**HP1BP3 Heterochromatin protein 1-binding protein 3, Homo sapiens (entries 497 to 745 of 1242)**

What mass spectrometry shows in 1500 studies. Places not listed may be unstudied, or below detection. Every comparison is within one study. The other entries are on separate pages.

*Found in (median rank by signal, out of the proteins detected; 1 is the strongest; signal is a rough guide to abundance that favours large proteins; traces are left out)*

  JJN-3 cells — rank 1100 of 8400 (1 study)
  iPSC-derived neural stem cells (Homo sapiens with Dengue virus) — rank 470 of 1500 (1 study)
  differentiated SH-SY5Y cells — rank 440 of 1300 (1 study)
  PeTa cells — rank 740 of 3700 (1 study)
  LNCaP-abl cells — rank 530 of 1900 (1 study)
  U2OS cells — rank 850 of 4800 (20 studies, middle half 700 to 1200)
  midbrain organoids — rank 810 of 4400 (2 studies, 230 to 1400)
  cholangiocytes — rank 1100 of 7500 (1 study)
  A375 cells — rank 940 of 5800 (15 studies, middle half 850 to 1300)
  leukocytes — rank 370 of 880 (1 study)
  left atrium — rank 900 of 5300 (1 study)
  intestine — rank 610 of 2400 (2 studies, 200 to 1000)
  OCI-AML3 cells — rank 890 of 5100 (2 studies, 580 to 1200)
  IMR-90 cells — rank 1100 of 7500 (1 study)
  transplanted colon organoids — rank 860 of 4700 (1 study)
  bladder cancer cell lines — rank 880 of 4900 (1 study)
  Panc-1 cells — rank 940 of 5600 (8 studies, middle half 890 to 1300)
  urothelial cells (Homo sapiens with BK polyomavirus) — rank 1100 of 7500 (1 study)
  rectal cancer — rank 800 of 4000 (1 study)
  DU145 cells — rank 990 of 6200 (2 studies, 830 to 1200)
  CHME3 cells — rank 780 of 3800 (1 study)
  OCI-Ly1 cells — rank 1100 of 7900 (1 study)
  adrenal medulla — rank 620 of 2400 (1 study)
  epithelium overlying fibroblastic foci — rank 640 of 2500 (1 study)
  colorectal tumor — rank 810 of 4000 (5 studies, 580 to 1300)
  MDA-MB-468 cells — rank 950 of 5600 (5 studies, 620 to 1900)
  sural nerve — rank 390 of 920 (1 study)
  Caco-2 cells — rank 920 of 5200 (5 studies, 650 to 2600)
  QH cells — rank 760 of 3500 (1 study)
  A2780 cells — rank 1000 of 6100 (4 studies, 570 to 1900)
  cytotrophoblast progenitor cells — rank 690 of 2900 (1 study)
  tumor pericytes — rank 960 of 5600 (1 study)
  SK-N-BE(2) cells — rank 1000 of 6600 (2 studies, 310 to 1800)
  SW480 cells — rank 1100 of 6700 (8 studies, middle half 800 to 1200)
  colon goblet cells — rank 1100 of 6800 (1 study)
  ES-2 cells — rank 910 of 4800 (1 study)
  carotid atherosclerotic plaque — rank 720 of 3000 (2 studies, 550 to 890)
  cerebral cortex — rank 890 of 4600 (6 studies, 56 to 1100)
  MM6 cells — rank 1000 of 5900 (1 study)
  dental pulp stem cells — rank 870 of 4400 (1 study)
  iPSC-derived cardiomyocytes — rank 900 of 4600 (8 studies, middle half 630 to 1100)
  pancreatic duct-like organoids — rank 950 of 5200 (2 studies, 650 to 1200)
  HEK293 cells — rank 1000 of 6000 (47 studies, middle half 800 to 1400)
  epidermis of skin equivalent — rank 800 of 3700 (1 study)
  Hep3B2.1-7 cells — rank 1100 of 6600 (1 study)
  MCF7-TR cells — rank 740 of 3100 (1 study)
  SW620 cells — rank 1100 of 6800 (3 studies, 1100 to 1400)
  intestinal epithelial cell monolayers — rank 980 of 5500 (1 study)
  SeAx cells — rank 790 of 3500 (1 study)
  vertebra bone marrow — rank 990 of 5400 (1 study)
  bone marrow stromal stem cells — rank 820 of 3700 (1 study)
  HPAF-II cells — rank 940 of 4900 (1 study)
  heart — rank 790 of 3500 (4 studies, 430 to 980)
  iPSC-derived midbrain dopaminergic neurons — rank 1100 of 6800 (2 studies, 490 to 1700)
  AsPC-1 cells — rank 990 of 5300 (2 studies, 960 to 1000)
  visceral adipose tissue — rank 660 of 2400 (2 studies, 520 to 800)
  adipocytes — rank 830 of 3700 (2 studies, 700 to 960)
  JeKo-1 cells — rank 1000 of 5500 (1 study)
  HepG2 cells — rank 1000 of 5800 (21 studies, middle half 750 to 1600)
  BEAS-2B cells — rank 690 of 2500 (3 studies, 540 to 930)
  SK-N-BE(2)-C cells — rank 940 of 4700 (1 study)
  seminal vesicle — rank 590 of 1800 (1 study)
  skin organoid epidermis — rank 1200 of 7100 (1 study)
  NBL-S cells — rank 860 of 3900 (1 study)
  CA1 region of hippocampus — rank 1000 of 5300 (1 study)
  MDA-MB-231 cells — rank 940 of 4600 (36 studies, middle half 550 to 1300)
  endometrial organoids — rank 450 of 1100 (1 study)
  SiHa cells (Homo sapiens with Human papillomavirus type 16) — rank 870 of 3900 (1 study)
  keratinocytes — rank 910 of 4300 (3 studies, 900 to 1400)
  SK-HEP-1 cells — rank 840 of 3600 (1 study)
  peripheral nerve — rank 300 of 450 (1 study)
  T-REx-293 cells — rank 1200 of 7100 (2 studies, 960 to 1400)
  Ramos cells — rank 940 of 4500 (5 studies, 640 to 2700)
  limbal epithelial stem cells — rank 900 of 4100 (1 study)
  mature scar — rank 530 of 1400 (1 study)
  esophageal epithelium — rank 710 of 2500 (1 study)
  myoblasts (Homo sapiens with Zika virus) — rank 820 of 3300 (1 study)
  HBLAK cells — rank 700 of 2400 (1 study)
  bone marrow-derived mesenchymal stromal cells — rank 360 of 650 (1 study)
  MelJuSo cells — rank 1000 of 5000 (2 studies, 590 to 1400)
  NIH:OVCAR-3 cells — rank 1000 of 4900 (1 study)
  brain microvascular endothelial cells — rank 1000 of 4900 (5 studies, 890 to 1100)
  C-28/I2 cells — rank 880 of 3800 (1 study)
  A673 cells — rank 1100 of 5900 (2 studies, 760 to 1400)
  white matter — rank 800 of 3100 (4 studies, 550 to 1200)
  A549-ACE2 cells (Homo sapiens with Severe acute respiratory syndrome coronavirus 2) — rank 1100 of 5700 (3 studies, 570 to 1200)
  OVCAR-8 cells — rank 1100 of 6300 (2 studies, 1000 to 1200)
  tubulointerstitium — rank 520 of 1300 (1 study)
  HFF-1 cells (Homo sapiens with Monkeypox virus) — rank 790 of 3000 (1 study)
  OECM-1 cells — rank 1200 of 6700 (1 study)
  skeletal muscle myotubes — rank 840 of 3400 (2 studies, 650 to 1000)
  arterial media — rank 370 of 670 (1 study)
  placenta — rank 650 of 2000 (2 studies, 630 to 660)
  K562 cells — rank 1100 of 6100 (21 studies, middle half 800 to 2000)
  A549-ACE2 cells — rank 1100 of 5700 (3 studies, 490 to 1100)
  WI-38 cells — rank 740 of 2500 (1 study)
  lung alveoli — rank 610 of 1700 (1 study)
  cerebellar cortex — rank 500 of 1100 (2 studies, 82 to 910)
  MCF7 cells — rank 960 of 4200 (35 studies, middle half 610 to 1100)
  HepAD38 cells — rank 980 of 4400 (1 study)
  gingival crevicular fluid (Homo sapiens with microbial community) — rank 740 of 2500 (1 study)
  perirhinal cortex — rank 1000 of 4900 (1 study)
  interventricular septum — rank 1100 of 5400 (1 study)
  head and neck squamous cell carcinoma tumor — rank 1400 of 9200 (1 study)
  KCNR cells — rank 1400 of 8700 (1 study)
  hESC-derived organoids — rank 1300 of 7200 (1 study)
  Huh7 cells (Homo sapiens with SARS coronavirus) — rank 1200 of 6500 (1 study)
  chorionic villi — rank 510 of 1100 (2 studies, 330 to 680)
  foreskin fibroblasts — rank 820 of 3000 (3 studies, 270 to 1000)
  renal proximal tubular epithelial cells — rank 1300 of 7500 (1 study)
  stem cell-derived islets — rank 1000 of 4700 (1 study)
  A549-ACE2 cells (Homo sapiens with Severe acute respiratory syndrome-related coronavirus) — rank 1100 of 5700 (1 study)
  QBI-293 cells — rank 1300 of 7000 (1 study)
  MM.1S cells — rank 1100 of 5600 (8 studies, middle half 620 to 1700)
  CHLA-266 cells — rank 800 of 2700 (1 study)
  143B cells — rank 1000 of 4500 (1 study)
  amnion — rank 700 of 2100 (1 study)
  RERF-LC-KJ cells — rank 870 of 3300 (1 study)
  AML cells — rank 1200 of 5800 (4 studies, 120 to 3000)
  SNU-423 cells — rank 1300 of 6600 (1 study)
  HL-60 cells — rank 950 of 3800 (5 studies, 720 to 1800)
  liver — rank 1100 of 4700 (21 studies, middle half 700 to 1400)
  left ventricle — rank 1100 of 5000 (5 studies, 400 to 1800)
  gastric tumor stroma — rank 610 of 1500 (1 study)
  Huh7 cells (Homo sapiens with Dengue virus) — rank 670 of 1800 (1 study)
  bronchoalveolar lavage fluid (Homo sapiens with Severe acute respiratory syndrome coronavirus 2) — rank 420 of 720 (1 study)
  HaCaT cells — rank 890 of 3200 (8 studies, middle half 610 to 980)
  NUGC cells — rank 740 of 2200 (1 study)
  lung microvascular endothelial cells — rank 1100 of 4600 (1 study)
  HPNE cells — rank 1100 of 4900 (1 study)
  RPE1 cells — rank 860 of 3000 (5 studies, 320 to 1100)
  dorsolateral prefrontal cortex — rank 840 of 2800 (1 study)
  sonicate fluid — rank 820 of 2700 (1 study)
  epidermis — rank 720 of 2100 (4 studies, 160 to 1400)
  HPAC cells — rank 1200 of 6100 (1 study)
  RCC4 cells — rank 1300 of 6300 (1 study)
  HEK293T cells — rank 1200 of 5500 (41 studies, middle half 900 to 1600)
  urinary bladder — rank 880 of 3100 (2 studies, 600 to 1200)
  hepatocytes — rank 950 of 3500 (7 studies, 820 to 1500)
  BE(2)-C cells — rank 1200 of 5400 (2 studies, 690 to 1700)
  intracellular in epithelial cells (Pseudomonas aeruginosa with Homo sapiens) — rank 1000 of 4200 (1 study)
  LUHMES cells — rank 1100 of 4700 (2 studies)
  Capan-2 cells — rank 960 of 3600 (2 studies, 360 to 1600)
  DAOY cells — rank 1200 of 5900 (2 studies, 870 to 1600)
  renal proximal tubular epithelial cells (Homo sapiens with BK polyomavirus) — rank 1400 of 7500 (1 study)
  H226 cells — rank 910 of 3100 (1 study)
  placenta barrier model — rank 1400 of 7000 (1 study)
  induced hepatocytes — rank 1200 of 5900 (1 study)
  small airway — rank 830 of 2600 (1 study)
  pluripotent stem cells — rank 1200 of 5600 (1 study)
  HEL cells — rank 1200 of 5500 (1 study)
  iPSC-derived macrophages — rank 1100 of 4500 (4 studies, 720 to 1400)
  skull — rank 1100 of 4200 (2 studies, 830 to 1300)
  EGI-1 cells — rank 1200 of 5800 (1 study)
  HEK293 Flp-In cells — rank 1500 of 8400 (1 study)
  coronary artery smooth muscle cells — rank 990 of 3600 (2 studies, 970 to 1000)
  occipital cortex — rank 1000 of 3800 (1 study)
  trophectoderm stem cells — rank 910 of 3000 (1 study)
  MNT-1 cells — rank 1300 of 5800 (2 studies, 970 to 1600)
  colon mucosa — rank 1000 of 3700 (4 studies, 380 to 1300)
  HD-MB03 cells — rank 1100 of 4300 (2 studies, 560 to 1700)
  skeletal muscle — rank 900 of 2800 (10 studies, middle half 700 to 1300)
  intrahepatic cholangiocarcinoma cell lines — rank 870 of 2700 (1 study)
  infrarenal aorta — rank 820 of 2300 (1 study)
  outer annulus fibrosus — rank 660 of 1500 (1 study)
  SW1990 cells — rank 1400 of 7000 (1 study)
  cardiac organoids — rank 1200 of 5200 (2 studies, 520 to 1900)
  monocyte-derived dendritic cells — rank 790 of 2100 (1 study)
  DLD-1 cells — rank 1100 of 3800 (9 studies, middle half 850 to 1200)
  outer foreskin — rank 420 of 600 (1 study)
  HCT-15 cells — rank 1300 of 5900 (2 studies, 730 to 1900)
  BPH1 cells — rank 680 of 1600 (1 study)
  endometrial stromal cells — rank 620 of 1300 (1 study)
  K029A cells — rank 1400 of 6600 (1 study)
  Patu-T cells — rank 910 of 2800 (1 study)
  endothelial cells — rank 900 of 2700 (2 studies, 650 to 1200)
  hippocampus — rank 1100 of 4100 (4 studies, 750 to 1300)
  gingiva — rank 660 of 1400 (1 study)
  colorectal cancer organoids — rank 1400 of 6200 (3 studies, 1100 to 1800)
  decidua — rank 770 of 1900 (1 study)
  Flp-In 293 cells — rank 1500 of 7700 (1 study)
  astrocytes — rank 1100 of 4000 (3 studies, 390 to 1300)
  monocyte-derived macrophages — rank 1000 of 3400 (9 studies, middle half 870 to 1300)
  dental pulp — rank 530 of 870 (1 study)
  stratum corneum — rank 1100 of 3500 (1 study)
  bronchial epithelial cells — rank 1100 of 3700 (3 studies, 740 to 1900)
  jejunal enterocytes — rank 1400 of 6200 (1 study)
  surgical drain fluid — rank 740 of 1700 (1 study)
  HT-1080 cells — rank 1300 of 5000 (5 studies, 500 to 1400)
  U251 cells — rank 1300 of 5400 (3 studies, 1000 to 1600)
  thrombus — rank 870 of 2300 (1 study)
  pancreatic tumor stroma — rank 800 of 1900 (1 study)
  dermal lymphatic endothelial cells — rank 1200 of 4600 (1 study)
  A549 cells (Homo sapiens with Severe acute respiratory syndrome coronavirus 2) — rank 1200 of 4100 (4 studies, 580 to 1400)
  293T cells — rank 1300 of 5400 (2 studies, 680 to 2000)
  macrophages — rank 1100 of 3600 (2 studies, 900 to 1300)
  gastric tumor tissue — rank 710 of 1500 (1 study)
  primary hepatocytes — rank 1400 of 5400 (2 studies, 1300 to 1500)
  stem cell-derived cerebral organoids — rank 1400 of 5600 (1 study)
  frontal cortex — rank 1100 of 3500 (6 studies, 540 to 1600)
  HFE cells — rank 760 of 1700 (1 study)
  Panc 10.05 cells — rank 1400 of 5500 (1 study)
  embryonic stem cells — rank 1600 of 7100 (6 studies, 1000 to 2200)
  H1792 cells — rank 1000 of 2900 (1 study)
  LM3 cells — rank 1400 of 5300 (1 study)
  tumor-associated macrophages — rank 1300 of 4700 (2 studies, 1100 to 1500)
  differentiated neural progenitor cells — rank 1400 of 5900 (1 study)
  H460 cells — rank 1300 of 4800 (2 studies, 720 to 1900)
  MO3.13 cells — rank 930 of 2400 (2 studies, 400 to 1500)
  left atrial appendage — rank 880 of 2200 (1 study)
  MAST109 cells — rank 1800 of 8700 (1 study)
  RPTEC/TERT1 cells — rank 1100 of 3300 (2 studies, 950 to 1300)
  HEK293T cells (Homo sapiens with Severe acute respiratory syndrome coronavirus 2) — rank 1400 of 5200 (1 study)
  Huh7 cells (Homo sapiens with Zika virus) — rank 810 of 1800 (1 study)
  HCC38 cells — rank 590 of 960 (1 study)
  dermal interstitial fluid — rank 690 of 1300 (1 study)
  C1R cells — rank 910 of 2200 (1 study)
  right atrial appendage — rank 1200 of 3900 (1 study)
  SUIT-2.028 cells — rank 810 of 1700 (1 study)
  HCCLM3 cells — rank 1500 of 5800 (1 study)
  femoral artery — rank 1200 of 3600 (1 study)
  saliva — rank 670 of 1200 (1 study)
  soleus muscle — rank 1300 of 4700 (2 studies, 1100 to 1500)
  parietal cortex — rank 1200 of 3700 (1 study)
  WM-266-4 cells — rank 970 of 2500 (1 study)
  myocardium — rank 1000 of 2800 (1 study)
  HepaRG cells — rank 930 of 2200 (1 study)
  anus — rank 1000 of 2600 (1 study)
  medulla oblongata — rank 1100 of 2900 (1 study)
  SW1463 cells — rank 1900 of 8600 (1 study)
  adipose-derived stem cells — rank 1100 of 3100 (1 study)
  olfactory bulb — rank 1100 of 3000 (2 studies, 340 to 1900)
  alveoli — rank 750 of 1400 (1 study)
  LN-18 cells — rank 960 of 2300 (1 study)
  HFF cells infected with parasites (Toxoplasma gondii with Homo sapiens) — rank 1300 of 4000 (1 study)
  A431 cells — rank 1800 of 7900 (3 studies, 1500 to 2100)
  BLM cells — rank 1800 of 7700 (1 study)
  HEK293A cells — rank 1400 of 4400 (1 study)
  AGS cells — rank 1500 of 5300 (3 studies, 1400 to 1700)
  UPMD2 cells — rank 1200 of 3200 (1 study)
  meibomian gland carcinoma cells — rank 1300 of 3800 (1 study)
  SU-DIPGXIII cells — rank 1100 of 2600 (1 study)
  NCI-H1975 cells — rank 1600 of 5500 (2 studies, 970 to 2100)
  occipital artery — rank 1400 of 4200 (1 study)
  LS174T cells — rank 1400 of 4700 (2 studies, 860 to 2000)
  A375R cells — rank 1600 of 5600 (1 study)
  myoblasts — rank 1100 of 2700 (2 studies, 820 to 1400)
  H4 neuroglioma cells — rank 1200 of 3500 (1 study)
  bile — rank 960 of 2000 (2 studies, 710 to 1200)